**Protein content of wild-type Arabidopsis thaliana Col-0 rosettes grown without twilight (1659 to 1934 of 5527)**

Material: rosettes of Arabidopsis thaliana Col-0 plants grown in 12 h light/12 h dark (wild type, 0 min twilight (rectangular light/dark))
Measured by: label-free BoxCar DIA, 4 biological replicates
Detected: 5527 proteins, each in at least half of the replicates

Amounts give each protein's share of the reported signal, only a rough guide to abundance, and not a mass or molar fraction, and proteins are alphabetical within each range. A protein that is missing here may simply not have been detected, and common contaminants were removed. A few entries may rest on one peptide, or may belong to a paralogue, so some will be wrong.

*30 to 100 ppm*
4CLL7 (4-coumarate--CoA ligase-like 7); AAE15 (Long-chain-fatty-acid--[acyl-carrier-protein] ligase AEE15, chloroplastic); ABC1K1 (Protein ACTIVITY OF BC1 COMPLEX KINASE 1, chloroplastic); ABCE2 (ABC transporter E family member 2); ABCF4 (ABC transporter F family member 4); ACA8 (Calcium-transporting ATPase 8, plasma membrane-type); ACO2 (Aconitate hydratase 2, mitochondrial); ACX3 (Acyl-coenzyme A oxidase 3, peroxisomal); ADNT1 (Mitochondrial adenine nucleotide transporter ADNT1); AGAL1 (Alpha-galactosidase 1).
AGD8 (Probable ADP-ribosylation factor GTPase-activating protein AGD8); AK1 (Aspartokinase 1, chloroplastic); AK2 (Aspartokinase 2, chloroplastic); AKHSDH2 (Bifunctional aspartokinase/homoserine dehydrogenase 2, chloroplastic); AKR4C10 (Aldo-keto reductase family 4 member C10); AL4 (PHD finger protein ALFIN-LIKE 4); ALDH3H1 (Aldehyde dehydrogenase family 3 member H1); ALDH7B4 (Aldehyde dehydrogenase family 7 member B4); ALPHA-ADR (AP-2 complex subunit alpha-1); AOC1 (Allene oxide cyclase 1, chloroplastic).
APL3 (Glucose-1-phosphate adenylyltransferase large subunit 3, chloroplastic); APP1 (Aminopeptidase P1); APY5 (Probable apyrase 5); At1g04040 (HAD superfamily%2C subfamily IIIB acid phosphatase); AT1G04530.1 (Tetratricopeptide repeat (TPR)-like superfamily protein); At1g05350 (Ubiquitin-like modifier-activating enzyme 5); At1g16700 (NADH dehydrogenase [ubiquinone] iron-sulfur protein 8-B, mitochondrial); At1g21680 (DPP6 N-terminal domain-like protein); At1g21900 (Transmembrane emp24 domain-containing protein p24delta5); At1g22410 (Class-II DAHP synthetase family protein).
At1g22430 (Alcohol dehydrogenase-like 1); At1g29470 (Probable methyltransferase PMT24); AT1G29700 (Metallo-hydrolase/oxidoreductase superfamily protein); At1g31160 (HISTIDINE TRIAD NUCLEOTIDE-BINDING 2); At1g32160 (beta-casein (DUF760)); At1g32220 (Uncharacterized protein At1g32220, chloroplastic); AT1G33490 (E3 ubiquitin-protein ligase); At1g36730 (Probable eukaryotic translation initiation factor 5-1); At1g43560 (Thioredoxin Y2, chloroplastic); At1g50180 (Putative disease resistance protein At1g50180).
At1g50450 (Saccharopine dehydrogenase); At1g50920 (Nucleolar GTP-binding protein 1); At1g64680 (beta-carotene isomerase D27); At1g65010 (Putative WEB family protein At1g65010, chloroplastic); AT1G70200.1 (RNA-binding (RRM/RBD/RNP motifs) family protein); At1g71480 (Nuclear transport factor 2 (NTF2) family protein); At1g74640 (alpha/beta-Hydrolases superfamily protein); AT1G74910.1 (ADP-glucose pyrophosphorylase family protein); At1g75220 (Sugar transporter ERD6-like 6); AT1G76010 (Alba DNA/RNA-binding protein).
At1g77060 (Carboxyvinyl-carboxyphosphonate phosphorylmutase, chloroplastic); AT1G80030 (Molecular chaperone Hsp40/DnaJ family protein); At1g80480 (plastid transcriptionally active 17); At2g01190 (Octicosapeptide/Phox/Bem1p family protein); At2g20690 (lumazine-binding family protein); At2g25430 (Putative clathrin assembly protein At2g25430); AT2G32650 (plastid transcriptionally active 18); AT2G37540 (NAD(P)-binding Rossmann-fold superfamily protein); At2g42690 (Phospholipase A1-IIdelta); At2g45180 (Bifunctional inhibitor/lipid-transfer protein/seed storage 2S albumin superfamily protein).
At2g45300 (3-phosphoshikimate 1-carboxyvinyltransferase, chloroplastic); At3g02760 (Histidine--tRNA ligase, cytoplasmic); At3g05280 (Integral membrane Yip1 family protein); At3g05625 (Tetratricopeptide repeat (TPR)-like superfamily protein); At3g15110 (transmembrane protein); AT3G15680 (Ran BP2/NZF zinc finger-like superfamily protein); At3g23600 (alpha/beta-Hydrolases superfamily protein); AT3G24420.1 (alpha/beta-Hydrolases superfamily protein); At3g26720 (Alpha-mannosidase At3g26720); At3g28270 (UPF0496 protein At3g28270).
At3g43540 (initiation factor 4F subunit (DUF1350)); AT3G46430.1 (ATP synthase); At3g47000 (Glycosyl hydrolase family protein); At3g49140 (Uncharacterized protein At3g49140); AT3G53470 (2%2C3-bisphosphoglycerate-independent phosphoglycerate mutase); At3g55430 (O-Glycosyl hydrolases family 17 protein); At3g56060 (Glucose-methanol-choline (GMC) oxidoreductase family protein); At3g56460 (GroES-like zinc-binding alcohol dehydrogenase family protein); At3g59780 (Rhodanese/Cell cycle control phosphatase superfamily protein); AT4G09620 (Mitochondrial transcription termination factor family protein).
At4g14360 (Probable methyltransferase PMT3); At4g15545 (Uncharacterized protein At4g15545); At4g17270 (Putative MO25-like protein At4g17270); At4g20830 (Berberine bridge enzyme-like 19); At4g24330 (At4g24330); AT4G26860 (Putative pyridoxal phosphate-dependent enzyme%2C YBL036C type); At4g29670 (Thioredoxin-like 2-2, chloroplastic); AT4G30720.1 (FAD/NAD(P)-binding oxidoreductase family protein); At4g32130 (ER membrane protein complex subunit 7 homolog); AT4G33360 (NAD(P)-binding Rossmann-fold superfamily protein).
AT4G33740 (myb-like protein X); At4g35850 (Pentatricopeptide repeat-containing protein At4g35850, mitochondrial); At5g10920 (Argininosuccinate lyase, chloroplastic); At5g11560 (catalytics); At5g11770 (NADH dehydrogenase [ubiquinone] iron-sulfur protein 7, mitochondrial); At5g13030 (selenoprotein O); At5g16870 (Peptidyl-tRNA hydrolase II (PTH2) family protein); AT5G17530 (phosphoglucosamine mutase family protein); AT5G25754 (RNA polymerase I-associated factor PAF67); At5g35970 (P-loop containing nucleoside triphosphate hydrolases superfamily protein).
AT5G36210.1 (alpha/beta-Hydrolases superfamily protein); At5g38840 (SMAD/FHA domain-containing protein); At5g39410 (Probable mitochondrial saccharopine dehydrogenase-like oxidoreductase At5g39410); AT5G40450 (A-kinase anchor-like protein); AT5G43460.1 (HR-like lesion-inducing protein-like protein); At5g52960 (tRNA dimethylallyltransferase); At5g52970 (Thylakoid lumenal 15.0 kDa protein 2, chloroplastic); At5g65840 (Thioredoxin superfamily protein); At5g66420 (TIM-barrel signal transduction protein); BAM2 (Beta-amylase 2, chloroplastic).
BETAB-AD (Beta-adaptin-like protein B); BOB1 (Protein BOBBER 1); BPG2 (GTP-binding protein BRASSINAZOLE INSENSITIVE PALE GREEN 2, chloroplastic); BRR2A (DExH-box ATP-dependent RNA helicase DExH12); BSK7 (Serine/threonine-protein kinase BSK7); BXL6 (Probable beta-D-xylosidase 6); CBSX2 (CBS domain-containing protein CBSX2, chloroplastic); CCB1 (Protein COFACTOR ASSEMBLY OF COMPLEX C SUBUNIT B CCB1, chloroplastic); CCT5 (T-complex protein 1 subunit epsilon); CGR2 (Probable pectin methylesterase CGR2).
CHI3 (Probable chalcone--flavanone isomerase 3); CJD1 (Protein CHLOROPLAST J-LIKE DOMAIN 1, chloroplastic); COR413IM2 (Cold-regulated 413 inner membrane protein 2, chloroplastic); CPN60B3 (Chaperonin 60 subunit beta 3, chloroplastic); CPP1 (Protein CHAPERONE-LIKE PROTEIN OF POR1, chloroplastic); CRK9 (Putative cysteine-rich receptor-like protein kinase 9); CRR7 (Protein CHLORORESPIRATORY REDUCTION 7, chloroplastic); CSD2 (Superoxide dismutase [Cu-Zn] 2, chloroplastic); CSE (Caffeoylshikimate esterase); CSN5A (COP9 signalosome complex subunit 5a).
CYN (Cyanate hydratase); CYP83A1 (Cytochrome P450 83A1); CYP83B1 (Cytochrome P450 83B1); CYP89A2 (Cytochrome P450 89A2); CYS6 (Cysteine proteinase inhibitor 6); DAPB1 (4-hydroxy-tetrahydrodipicolinate reductase 1, chloroplastic); DHDPS2 (4-hydroxy-tetrahydrodipicolinate synthase 2, chloroplastic); DJ1A (Protein DJ-1 homolog A); DJA6 (Chaperone protein dnaJ A6, chloroplastic); DRP1E (Phragmoplastin DRP1E).
EIF(ISO)4E (Eukaryotic translation initiation factor isoform 4E); EIF2B (Eukaryotic translation initiation factor 2 subunit beta); EIF6-2 (Eukaryotic translation initiation factor 6-2); EMB2750 (Pentatricopeptide repeat-containing protein At3g06430, chloroplastic); EMB2768 (Tyrosine--tRNA ligase, chloroplastic/mitochondrial); ERD14 (Dehydrin ERD14); FER1 (Ferritin-1, chloroplastic); FER3 (Ferritin-3, chloroplastic); FER4 (Ferritin-4, chloroplastic); FKBP62 (Peptidyl-prolyl cis-trans isomerase FKBP62).
FKFBP (6-phosphofructo-2-kinase/fructose-2,6-bisphosphatase); FLA9 (Fasciclin-like arabinogalactan protein 9); FLN1 (Fructokinase-like 1, chloroplastic); FRO1 (NADH dehydrogenase [ubiquinone] iron-sulfur protein 4, mitochondrial); FRS5 (Protein FAR1-RELATED SEQUENCE 5); FSD3 (Superoxide dismutase [Fe] 3, chloroplastic); FTSHI4 (Probable inactive ATP-dependent zinc metalloprotease FTSHI 4, chloroplastic); FZL (Probable transmembrane GTPase FZO-like, chloroplastic); GC1 (Epimerase family protein SDR39U1 homolog, chloroplastic); GDH2 (Glutamate dehydrogenase 2).
GLCAK1/GLCAK2 (Glucuronokinase 1); GLP4 (Germin-like protein subfamily 2 member 1); GLPK (Glycerol kinase); GLR2.8 (Glutamate receptor 2.8); GLY3 (Persulfide dioxygenase ETHE1 homolog, mitochondrial); GRF8 (14-3-3-like protein G-BOX factor 14 kappa); GRXS14 (Monothiol glutaredoxin-S14, chloroplastic); GSH2 (Glutathione synthetase, chloroplastic); GSTF6 (Glutathione S-transferase F6); GYRA (DNA gyrase subunit A, chloroplastic/mitochondrial).
HACL (2-hydroxyacyl-CoA lyase); HDA14 (Histone deacetylase 14, chloroplastic); HHL1 (Protein HHL1, chloroplastic); HIR3 (Hypersensitive-induced response protein 3); HISN8 (Histidinol dehydrogenase, chloroplastic); HSK (Homoserine kinase); HSP90-6 (Heat shock protein 90-6, mitochondrial); IAR4 (Pyruvate dehydrogenase E1 component subunit alpha-2, mitochondrial); ILA (Protein ILITYHIA); INVE (Alkaline/neutral invertase E, chloroplastic).
ISE2 (DExH-box ATP-dependent RNA helicase DExH15 chloroplastic); KCR1 (Very-long-chain 3-oxoacyl-CoA reductase 1); LAP3 (Leucine aminopeptidase 3, chloroplastic); MAGO (Protein mago nashi homolog); MORF6 (Multiple organellar RNA editing factor 6, mitochondrial); MPC1 (Mitochondrial pyruvate carrier 1); MSRA3 (Peptide methionine sulfoxide reductase A3); NAD-ME1 (NAD-dependent malic enzyme 1, mitochondrial); NAT6 (Nucleobase-ascorbate transporter 6); ndhC (NAD(P)H-quinone oxidoreductase subunit 3, chloroplastic).
ndhJ (NAD(P)H-quinone oxidoreductase subunit J, chloroplastic); ndhM (NAD(P)H-quinone oxidoreductase subunit M, chloroplastic); ndhS (NAD(P)H-quinone oxidoreductase subunit S, chloroplastic); NFS2 (Cysteine desulfurase 1, chloroplastic); NRP1 (Nodulin-related protein 1); NRP2 (NAP1-related protein 2); NSP4 (Thiohydroximate-O-sulfate sulfur/sulfate-lyase (nitrile-forming) NSP4); NTF2 (Nuclear transport factor 2); OST1B (Dolichyl-diphosphooligosaccharide--protein glycosyltransferase subunit 1B); OVA1 (Methionine--tRNA ligase, chloroplastic/mitochondrial).
OVA2 (Isoleucine--tRNA ligase, chloroplastic/mitochondrial); OVA6 (Proline--tRNA ligase, chloroplastic/mitochondrial); P5CSA (Delta-1-pyrroline-5-carboxylate synthase A); PAS2 (Very-long-chain (3R)-3-hydroxyacyl-CoA dehydratase PASTICCINO 2); PAT (Bifunctional aspartate aminotransferase and glutamate/aspartate-prephenate aminotransferase); PAT1 (Anthranilate phosphoribosyltransferase, chloroplastic); PBC1 (Proteasome subunit beta type-3-A); PCK1 (Phosphoenolpyruvate carboxykinase (ATP) 1); PDR2 (Probable manganese-transporting ATPase PDR2); PDS5A (Sister chromatid cohesion protein PDS5 homolog A).
PER42 (Peroxidase 42); PETE (Plastocyanin minor isoform, chloroplastic); PFK3/PFK7 (ATP-dependent 6-phosphofructokinase 3); PFP-ALPHA2 (Pyrophosphate--fructose 6-phosphate 1-phosphotransferase subunit alpha 2); PGLP2 (Phosphoglycolate phosphatase 2); PHB1 (Prohibitin-1, mitochondrial); PMD2 (Peroxisomal and mitochondrial division factor 2); PP2AA3 (Serine/threonine-protein phosphatase 2A 65 kDa regulatory subunit A gamma isoform); PPA2 (Soluble inorganic pyrophosphatase 2); PRP39-1 (Pre-mRNA-processing factor 39-1).
PRP8A (Pre-mRNA-processing-splicing factor 8A); PTAC6 (PLASTID TRANSCRIPTIONALLY ACTIVE protein 6, chloroplastic); PUR2 (Phosphoribosylamine--glycine ligase, chloroplastic); PYG7 (Tetratricopeptide repeat domain-containing protein PYG7, chloroplastic); PYR4 (Dihydroorotase, mitochondrial); PYRB (Aspartate carbamoyltransferase, chloroplastic); PYRD (Riboflavin biosynthesis protein PYRD, chloroplastic); RABA4B (Ras-related protein RABA4b); RABD1 (Ras-related protein RABD1); RABF2A (Ras-related protein RABF2a).
RAD23C (Ubiquitin receptor RAD23c); RAD52-1 (DNA repair RAD52-like protein 1, mitochondrial); RGGA (RGG repeats nuclear RNA binding protein A); RH22 (DEAD-box ATP-dependent RNA helicase 22); RH37 (DEAD-box ATP-dependent RNA helicase 37); RIBA2 (Monofunctional riboflavin biosynthesis protein RIBA 2, chloroplastic); RPL10C (Large ribosomal subunit protein uL16x); RPL35D (Large ribosomal subunit protein uL29w); RPL7D (Large ribosomal subunit protein uL30w); RPN9A (26S proteasome non-ATPase regulatory subunit 13 homolog A).
rpoC1 (DNA-directed RNA polymerase subunit beta'); RPS15A (Small ribosomal subunit protein uS19u); RPS20A (Small ribosomal subunit protein uS10z/uS10x); RSZ22A (Serine/arginine-rich splicing factor RSZ22A); RTNLB3 (Reticulon-like protein B3); RZ1C (Glycine-rich RNA-binding protein RZ1C); SAR1A (Small COPII coat GTPase SAR1A); SAR1B (Small COPII coat GTPase SAR1B); SCPL42 (Serine carboxypeptidase-like 42); SDH5 (Succinate dehydrogenase subunit 5, mitochondrial).
SEOA (Protein SIEVE ELEMENT OCCLUSION A); SFR2 (Galactolipid galactosyltransferase SFR2, chloroplastic); SMD3B (Small nuclear ribonucleoprotein SmD3b); SNL3 (Paired amphipathic helix protein Sin3-like 3); SSL10 (Protein STRICTOSIDINE SYNTHASE-LIKE 10); STIC2 (Nucleoid-associated protein At2g24020, chloroplastic); STR4A (Rhodanese-like domain-containing protein 4A, chloroplastic); TGD1 (Protein TRIGALACTOSYLDIACYLGLYCEROL 1, chloroplastic); TGD2 (Protein TRIGALACTOSYLDIACYLGLYCEROL 2, chloroplastic); THRRS (Threonine--tRNA ligase, mitochondrial 1).
TIC40 (Protein TIC 40, chloroplastic); TMN8 (Transmembrane 9 superfamily member 8); TPLATE (Protein TPLATE); TPS7 (Probable alpha,alpha-trehalose-phosphate synthase [UDP-forming] 7); TRN1 (Transportin-1); TUBB6 (Tubulin beta-6 chain); UBP27 (Ubiquitin carboxyl-terminal hydrolase 27); UCRQ-1/UCRQ-2 (Cytochrome b-c1 complex subunit 8-1, mitochondrial); UGD4 (UDP-glucose 6-dehydrogenase 4); UGT75D1 (UDP-glycosyltransferase 75D1).
UPL1 (E3 ubiquitin-protein ligase UPL1); VLN4 (Villin-4); VSR4 (Vacuolar-sorting receptor 4); WHY3 (Single-stranded DNA-binding protein WHY3, chloroplastic); Y14 (RNA-binding protein Y14); Y3IP1 (Ycf3-interacting protein 1, chloroplastic).